## Transducin/WD40 repeat-like superfamily protein (At3g53390), Arabidopsis thaliana [AT3G53390]

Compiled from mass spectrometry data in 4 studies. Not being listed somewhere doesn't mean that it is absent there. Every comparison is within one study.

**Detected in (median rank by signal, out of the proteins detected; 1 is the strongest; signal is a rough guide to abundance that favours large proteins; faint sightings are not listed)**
  leaf: no. 2800 of 4300 (1 study)
  seedling: no. 3600 of 6000 (2 studies, 3300 to 3800)
  seed: no. 4700 of 7800 (1 study)